# Protein content of human blood plasma from patients with descending thoracic aortic disease

Plasma was taken before surgery from patients with a descending thoracic aortic aneurysm or a type B dissection, a tear in the aortic wall beyond the branches to the head and arms. Samples from the disease groups were pooled into one profile here. Proteins were digested with trypsin and measured without depletion of the most abundant plasma proteins, so the detectable set is dominated by classical secreted plasma proteins.

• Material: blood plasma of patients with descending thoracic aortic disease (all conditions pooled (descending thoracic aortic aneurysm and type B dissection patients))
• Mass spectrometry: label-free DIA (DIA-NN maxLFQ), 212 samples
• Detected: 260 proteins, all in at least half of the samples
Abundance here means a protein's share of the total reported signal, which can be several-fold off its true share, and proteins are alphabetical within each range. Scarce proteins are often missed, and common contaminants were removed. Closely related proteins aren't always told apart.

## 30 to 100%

| gene name | name |
| --- | --- |
| ALB | Albumin |

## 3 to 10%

| gene | name |
| --- | --- |
| APOA1 | Apolipoprotein A-I |
| FGB | Fibrinogen beta chain |
| HP | Haptoglobin |
| IGHG1 | Immunoglobulin heavy constant gamma 1 |
| IGHG4 | Immunoglobulin heavy constant gamma 4 |
| IGKC | Immunoglobulin kappa constant |

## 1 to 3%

| gene | protein |
| --- | --- |
| A2M | Alpha-2-macroglobulin |
| C3 | Complement C3 |
| FGA | Fibrinogen alpha chain |
| FGG | Fibrinogen gamma chain |
| HPX | Hemopexin |
| IGHA1 | Immunoglobulin heavy constant alpha 1 |
| IGHG2 | Immunoglobulin heavy constant gamma 2 |
| IGHG3 | Immunoglobulin heavy constant gamma 3 |
| SERPINA1 | Alpha-1-antitrypsin |
| TF | Serotransferrin |

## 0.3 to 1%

| symbol | description |
| --- | --- |
| APOH | Beta-2-glycoprotein 1 |
| CP | Ceruloplasmin |
| GC | Vitamin D-binding protein |
| HBA1 | Hemoglobin subunit alpha |
| HBB | Hemoglobin subunit beta |
| IGHM | Immunoglobulin heavy constant mu |
| IGKV3-11 | Immunoglobulin kappa variable 3-11 |
| IGKV3-20 | Immunoglobulin kappa variable 3-20 |
| IGLL5/IGLC1/IGLC3 | Immunoglobulin lambda-like polypeptide 5 |
| ORM1 | Alpha-1-acid glycoprotein 1 |
| ORM2 | Alpha-1-acid glycoprotein 2 |
| SERPINA3 | Alpha-1-antichymotrypsin |
| SERPING1 | Plasma protease C1 inhibitor |
| TTR | Transthyretin |

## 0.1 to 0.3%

| symbol | protein name |
| --- | --- |
| A1BG | Alpha-1B-glycoprotein |
| AHSG | Alpha-2-HS-glycoprotein |
| AMBP | Protein AMBP |
| APOA2 | Apolipoprotein A-II |
| APOA4 | Apolipoprotein A-IV |
| APOB | Apolipoprotein B-100 |
| APOC3 | Apolipoprotein C-III |
| AZGP1 | Zinc-alpha-2-glycoprotein |
| C4A/C4B | Complement C4-A |
| C4BPA | C4b-binding protein alpha chain |
| CFB | Complement factor B |
| CFH | Complement factor H |
| CLU | Clusterin |
| F2 | Prothrombin |
| FN1 | Fibronectin |
| HRG | Histidine-rich glycoprotein |
| IGHA2 | Immunoglobulin heavy constant alpha 2 |
| IGHV3-74 | Immunoglobulin heavy variable 3-74 |
| IGHV4-61/IGHV4-59 | Immunoglobulin heavy variable 4-61 |
| IGHV6-1 | Immunoglobulin heavy variable 6-1 |
| IGKV1-39/IGKV1D-39 | Immunoglobulin kappa variable 1-39 |
| IGKV4-1 | Immunoglobulin kappa variable 4-1 |
| IGLC3 | Immunoglobulin lambda constant 3 |
| IGLV1-47 | Immunoglobulin lambda variable 1-47 |
| ITIH1 | Inter-alpha-trypsin inhibitor heavy chain H1 |
| ITIH2 | Inter-alpha-trypsin inhibitor heavy chain H2 |
| ITIH4 | Inter-alpha-trypsin inhibitor heavy chain H4 |
| JCHAIN | Immunoglobulin J chain |
| KNG1 | Kininogen-1 |
| LTF | Lactotransferrin |
| P0DOX2 | Immunoglobulin alpha-2 heavy chain |
| P0DOX5 | Immunoglobulin gamma-1 heavy chain |
| P0DOX7 | Immunoglobulin kappa light chain |
| PLG | Plasminogen |
| RBP4 | Retinol-binding protein 4 |
| SAA1 | Serum amyloid A-1 protein |
| SAA4 | Serum amyloid A-4 protein |
| SERPINC1 | Antithrombin-III |
| SERPINF2 | Alpha-2-antiplasmin |
| VTN | Vitronectin |

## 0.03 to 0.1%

| symbol | protein |
| --- | --- |
| AFM | Afamin |
| AGT | Angiotensinogen |
| APCS | Serum amyloid P-component |
| APOC1 | Apolipoprotein C-I |
| APOC2 | Apolipoprotein C-II |
| APOD | Apolipoprotein D |
| APOE | Apolipoprotein E |
| APOL1 | Apolipoprotein L1 |
| APOM | Apolipoprotein M |
| C1QA | Complement C1q subcomponent subunit A |
| C1QB | Complement C1q subcomponent subunit B |
| C1QC | Complement C1q subcomponent subunit C |
| C1R | Complement C1r subcomponent |
| C1S | Complement C1s subcomponent |
| C4B | Complement C4-B |
| C5 | Complement C5 |
| C9 | Complement component C9 |
| CD5L | CD5 antigen-like |
| CFI | Complement factor I |
| CRP | C-reactive protein |
| GSN | Gelsolin |
| HPR | Haptoglobin-related protein |
| IGHV1-18 | Immunoglobulin heavy variable 1-18 |
| IGHV1-24 | Immunoglobulin heavy variable 1-24 |
| IGHV1-69D/IGHV1-69 | Immunoglobulin heavy variable 1-69D |
| IGHV2-70D | Immunoglobulin heavy variable 2-70D |
| IGHV3-23 | Immunoglobulin heavy variable 3-23 |
| IGHV3-35 | Probable non-functional immunoglobulin heavy variable 3-35 |
| IGHV3-49 | Immunoglobulin heavy variable 3-49 |
| IGHV3-7 | Immunoglobulin heavy variable 3-7 |
| IGHV4-28 | Immunoglobulin heavy variable 4-28 |
| IGHV5-51 | Immunoglobulin heavy variable 5-51 |
| IGKV1-27 | Immunoglobulin kappa variable 1-27 |
| IGKV1-5 | Immunoglobulin kappa variable 1-5 |
| IGKV2-30 | Immunoglobulin kappa variable 2-30 |
| IGKV2D-24/IGKV2-24 | Probable non-functional immunoglobulin kappa variable 2D-24 |
| IGKV3-7 | Probable non-functional immunoglobulin kappa variable 3-7 |
| IGKV3D-15 | Immunoglobulin kappa variable 3D-15 |
| IGKV3D-20 | Immunoglobulin kappa variable 3D-20 |
| IGLV1-40 | Immunoglobulin lambda variable 1-40 |
| IGLV3-10/IGLV3-25 | Immunoglobulin lambda variable 3-10 |
| IGLV3-27 | Immunoglobulin lambda variable 3-27 |
| IGLV7-46 | Immunoglobulin lambda variable 7-46 |
| ITIH3 | Inter-alpha-trypsin inhibitor heavy chain H3 |
| KLKB1 | Plasma kallikrein |
| LBP | Lipopolysaccharide-binding protein |
| LPA | Apolipoprotein(a) |
| LRG1 | Leucine-rich alpha-2-glycoprotein |
| LUM | Lumican |
| PGLYRP2 | N-acetylmuramoyl-L-alanine amidase |
| PON1 | Serum paraoxonase/arylesterase 1 |
| PZP | Pregnancy zone protein |
| SAA2 | Serum amyloid A-2 protein |
| SERPINA2 | Alpha-1-antitrypsin-related protein |
| SERPINA6 | Corticosteroid-binding globulin |
| SERPIND1 | Heparin cofactor 2 |

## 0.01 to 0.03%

| gene | name |
| --- | --- |
| ACTB | Actin, cytoplasmic 1 |
| APOF | Apolipoprotein F |
| ATRN | Attractin |
| C2 | Complement C2 |
| C4BPB | C4b-binding protein beta chain |
| C6 | Complement component C6 |
| C7 | Complement component C7 |
| C8A | Complement component C8 alpha chain |
| C8B | Complement component C8 beta chain |
| C8G | Complement component C8 gamma chain |
| CD14 | Monocyte differentiation antigen CD14 |
| CFHR1 | Complement factor H-related protein 1 |
| CFHR2/CFHR1 | Complement factor H-related protein 2 |
| CPB2 | Carboxypeptidase B2 |
| CPN1 | Carboxypeptidase N catalytic chain |
| CPN2 | Carboxypeptidase N subunit 2 |
| F12 | Coagulation factor XII |
| F13B | Coagulation factor XIII B chain |
| FBLN1 | Fibulin-1 |
| FCGBP | IgGFc-binding protein |
| FCN3 | Ficolin-3 |
| GPX3 | Glutathione peroxidase 3 |
| HABP2 | Factor VII-activating protease |
| HBD | Hemoglobin subunit delta |
| HBG1/HBG2 | Hemoglobin subunit gamma-1 |
| IGFALS | Insulin-like growth factor-binding protein complex acid labile subunit |
| IGHD | Immunoglobulin heavy constant delta |
| IGHV1-2 | Immunoglobulin heavy variable 1-2 |
| IGHV1-45 | Immunoglobulin heavy variable 1-45 |
| IGHV2-26 | Immunoglobulin heavy variable 2-26 |
| IGHV3-13 | Immunoglobulin heavy variable 3-13 |
| IGHV3-15 | Immunoglobulin heavy variable 3-15 |
| IGHV3-30/IGHV3-30-5 | Immunoglobulin heavy variable 3-30 |
| IGHV3-38 | Probable non-functional immunoglobulin heavy variable 3-38 |
| IGHV3-64D | Immunoglobulin heavy variable 3-64D |
| IGHV3-72 | Immunoglobulin heavy variable 3-72 |
| IGHV3-9/IGHV3-43D | Immunoglobulin heavy variable 3-9 |
| IGHV4-4 | Immunoglobulin heavy variable 4-4 |
| IGHV5-10-1 | Immunoglobulin heavy variable 5-10-1 |
| IGKV1-17 | Immunoglobulin kappa variable 1-17 |
| IGKV1-6 | Immunoglobulin kappa variable 1-6 |
| IGKV1-8 | Immunoglobulin kappa variable 1-8 |
| IGKV1D-13/IGKV1-13 | Immunoglobulin kappa variable 1D-13 |
| IGKV1D-33/IGKV1-33 | Immunoglobulin kappa variable 1D-33 |
| IGKV1D-8 | Immunoglobulin kappa variable 1D-8 |
| IGKV2-28/IGKV2D-28 | Immunoglobulin kappa variable 2-28 |
| IGKV2D-29 | Immunoglobulin kappa variable 2D-29 |
| IGLC7 | Immunoglobulin lambda constant 7 |
| IGLL1 | Immunoglobulin lambda-like polypeptide 1 |
| IGLV1-51 | Immunoglobulin lambda variable 1-51 |
| IGLV3-21 | Immunoglobulin lambda variable 3-21 |
| IGLV4-69 | Immunoglobulin lambda variable 4-69 |
| IGLV8-61 | Immunoglobulin lambda variable 8-61 |
| P0DOX3 | Immunoglobulin delta heavy chain |
| P0DOX6 | Immunoglobulin mu heavy chain |
| PROS1 | Vitamin K-dependent protein S |
| SELENOP | Selenoprotein P |
| SERPINA4 | Kallistatin |
| SERPINA5 | Plasma serine protease inhibitor |
| SERPINA7 | Thyroxine-binding globulin |
| SERPINF1 | Pigment epithelium-derived factor |

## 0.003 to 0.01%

| gene name | description |
| --- | --- |
| APOC4 | Apolipoprotein C-IV |
| B2M | Beta-2-microglobulin |
| BCHE | Cholinesterase |
| BTD | Biotinidase |
| C1RL | Complement C1r subcomponent-like protein |
| CA1 | Carbonic anhydrase 1 |
| CFD | Complement factor D |
| CFHR4 | Complement factor H-related protein 4 |
| CFP | Properdin |
| CLEC3B | Tetranectin |
| CST3 | Cystatin-C |
| ECM1 | Extracellular matrix protein 1 |
| EFEMP1 | EGF-containing fibulin-like extracellular matrix protein 1 |
| F10 | Coagulation factor X |
| F13A1 | Coagulation factor XIII A chain |
| F5 | Coagulation factor V |
| F9 | Coagulation factor IX |
| FETUB | Fetuin-B |
| GPLD1 | Phosphatidylinositol-glycan-specific phospholipase D |
| HGFAC | Hepatocyte growth factor activator serine protease |
| IGF2 | Insulin-like growth factor 2 |
| IGHV1-69 | Immunoglobulin heavy variable 1-69 |
| IGHV1-8 | Immunoglobulin heavy variable 1-8 |
| IGHV2-5 | Immunoglobulin heavy variable 2-5 |
| IGHV3-43 | Immunoglobulin heavy variable 3-43 |
| IGHV3-64 | Immunoglobulin heavy variable 3-64 |
| IGHV3-73 | Immunoglobulin heavy variable 3-73 |
| IGKV1-16 | Immunoglobulin kappa variable 1-16 |
| IGKV2-40/IGKV2D-40 | Immunoglobulin kappa variable 2-40 |
| IGKV6-21 | Immunoglobulin kappa variable 6-21 |
| IGLV2-18 | Immunoglobulin lambda variable 2-18 |
| IGLV3-25 | Immunoglobulin lambda variable 3-25 |
| IGLV3-9/IGLV3-21 | Immunoglobulin lambda variable 3-9 |
| IGLV6-57 | Immunoglobulin lambda variable 6-57 |
| LCAT | Phosphatidylcholine-sterol acyltransferase |
| LGALS3BP | Galectin-3-binding protein |
| LYZ | Lysozyme C |
| MASP1 | Mannan-binding lectin serine protease 1 |
| MASP2 | Mannan-binding lectin serine protease 2 |
| MBL2 | Mannose-binding protein C |
| PLTP | Phospholipid transfer protein |
| PPBP | Platelet basic protein |
| PRDX2 | Peroxiredoxin-2 |
| PRG4 | Proteoglycan 4 |
| PTGDS | Prostaglandin-H2 D-isomerase |
| SHBG | Sex hormone-binding globulin |
| TGFBI | Transforming growth factor-beta-induced protein ig-h3 |
| VWF | von Willebrand factor |

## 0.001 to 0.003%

| gene name | protein name |
| --- | --- |
| ADIPOQ | Adiponectin |
| APMAP | Adipocyte plasma membrane-associated protein |
| CETP | Cholesteryl ester transfer protein |
| CFHR5 | Complement factor H-related protein 5 |
| CNDP1 | Beta-Ala-His dipeptidase |
| F11 | Coagulation factor XI |
| GP1BA | Platelet glycoprotein Ib alpha chain |
| IGHV1-46 | Immunoglobulin heavy variable 1-46 |
| IGHV3-21 | Immunoglobulin heavy variable 3-21 |
| IGHV3-43D | Immunoglobulin heavy variable 3-43D |
| IGKV1D-16/IGKV1-16 | Immunoglobulin kappa variable 1D-16 |
| MST1 | Hepatocyte growth factor-like protein |
| PF4 | Platelet factor 4 |
| PROC | Vitamin K-dependent protein C |
| QSOX1 | Sulfhydryl oxidase 1 |
| S100A8 | Protein S100-A8 |
| S100A9 | Protein S100-A9 |
| SCIN | Scinderin |
| SERPINA10 | Protein Z-dependent protease inhibitor |

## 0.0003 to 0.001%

| gene name | protein |
| --- | --- |
| ACTA2/ACTG2 | Actin, aortic smooth muscle |
| GAPDH | Glyceraldehyde-3-phosphate dehydrogenase |
| GRN | Progranulin |
| IGHV3-16 | Probable non-functional immunoglobulin heavy variable 3-16 |
| IGLV3-16 | Immunoglobulin lambda variable 3-16 |

Albumin leads the list, followed by immunoglobulin chains, haptoglobin, apolipoprotein A-I and the three fibrinogen chains, as expected for undepleted plasma. Coagulation, complement and protease-inhibitor proteins fill much of the remainder, and hemopexin, the heme scavenger the study highlights, ranks among the more abundant. Hemoglobin alpha and beta chains point to some red-cell lysis during collection or handling.